pheS – Phenylalanine--tRNA ligase alpha subunit, Helicobacter pylori [Q9ZKF9]

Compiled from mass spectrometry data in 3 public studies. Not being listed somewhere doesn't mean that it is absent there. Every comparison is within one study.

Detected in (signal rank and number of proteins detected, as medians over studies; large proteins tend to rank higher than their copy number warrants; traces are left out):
cultured cells	rank 430 of 1100 (3 studies, 370 to 700)

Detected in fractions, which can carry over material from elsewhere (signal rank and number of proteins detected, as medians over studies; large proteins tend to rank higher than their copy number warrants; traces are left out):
cultured cells, shaving supernatant	rank 240 of 800 (1 study)

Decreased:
trypsin shaving vs no trypsin, 10 min, unfixed cells [shaving supernatant of live Helicobacter pylori strain J99 cells]: 1.7× (n=4)
trypsin shaving vs no trypsin, 20 min, unfixed cells [shaving supernatant of live Helicobacter pylori strain J99 cells]: 1.8× (n=4)
trypsin shaving vs no trypsin, 30 min, unfixed cells [shaving supernatant of live Helicobacter pylori strain J99 cells]: 1.8× (n=4)